Title: SAOUHSC_02704, ZT_dimer domain-containing protein in Staphylococcus aureus [Q2FVK7]

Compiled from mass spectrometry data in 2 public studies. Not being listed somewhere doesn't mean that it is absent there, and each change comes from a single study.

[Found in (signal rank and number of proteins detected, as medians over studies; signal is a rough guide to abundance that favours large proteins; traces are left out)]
* cultured cells; rank 1000 of 1500 (1 study)

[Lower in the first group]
* Staphylococcus aureus USA300 JE2 strains grown in Mueller-Hinton broth | monensin-resistant mutant 2 vs susceptible parent strain | 1.4× (n=2)
* Staphylococcus aureus USA300 JE2 strains grown in Mueller-Hinton broth | monensin-resistant mutant 3 vs susceptible parent strain | 1.8× (n=2)
* Staphylococcus aureus USA300 JE2 strains grown in Mueller-Hinton broth | monensin-resistant mutant 4 vs susceptible parent strain | 1.8× (n=2)